# Rbmx2, RNA-binding motif protein, X-linked 2 in Rattus norvegicus

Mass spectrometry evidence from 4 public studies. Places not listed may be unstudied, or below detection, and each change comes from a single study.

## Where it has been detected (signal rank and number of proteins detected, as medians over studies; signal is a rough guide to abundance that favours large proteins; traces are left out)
- R28 cells; #2800 of 4200 (1 study)
- INS-1E cells; #4600 of 10000 (1 study)
- heart primordium; #4000 of 7200 (1 study)
- primitive heart tube; #4300 of 7100 (1 study)
- glomerulus; #4300 of 6200 (1 study)

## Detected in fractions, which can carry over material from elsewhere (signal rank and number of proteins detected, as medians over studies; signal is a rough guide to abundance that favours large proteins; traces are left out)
- INS-1E cells, nucleus; #2200 of 9300 (1 study)

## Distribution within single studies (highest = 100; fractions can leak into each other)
- fractions of INS-1E cells: nucleus 100, membranes 50, whole 25, cytoplasm 5

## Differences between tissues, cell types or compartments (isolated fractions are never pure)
- cytoplasm vs total lysate, in Rattus norvegicus INS-1E cells: 7× lower (n=3)
- membrane fraction vs total lysate, in Rattus norvegicus INS-1E cells: 1.6× higher (n=3)
- nucleus vs total lysate, in Rattus norvegicus INS-1E cells: 3.6× higher (n=3)